Title: GstD5 (Glutathione S-transferase D5) in Drosophila melanogaster

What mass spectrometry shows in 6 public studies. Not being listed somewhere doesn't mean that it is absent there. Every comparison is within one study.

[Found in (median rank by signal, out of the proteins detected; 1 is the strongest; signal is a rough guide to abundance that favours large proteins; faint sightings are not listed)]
- testis — #750 of 5700 (1 study)
- S2 cells — #680 of 1400 (1 study)
- S2 cells (Drosophila melanogaster with Cricket paralysis virus) — #760 of 1400 (1 study)
- S2R+ cells — #2300 of 4200 (1 study)

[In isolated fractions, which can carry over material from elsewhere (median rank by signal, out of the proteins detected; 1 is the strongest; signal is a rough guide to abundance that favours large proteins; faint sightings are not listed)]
- L2-4 cells, cytoplasm — #980 of 3300 (1 study)

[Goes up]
- whole third instar Drosophila melanogaster larvae; heterozygous dilp1 mutation vs mtDNA mutator alone: 2.1× (n=4)
- Drosophila S2R+ cells; Virilizer knockdown vs lacZ control knockdown: 2.7× (n=4)

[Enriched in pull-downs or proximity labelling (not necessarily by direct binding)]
- NeutrAvidin pull-downs of biotinylated proteins from fat body of Drosophila melanogaster larvae 0 h after wing imaginal disc ablation; cytosolic V5-TurboID vs lacZ without TurboID: quantified only in cytosolic V5-TurboID (n=3)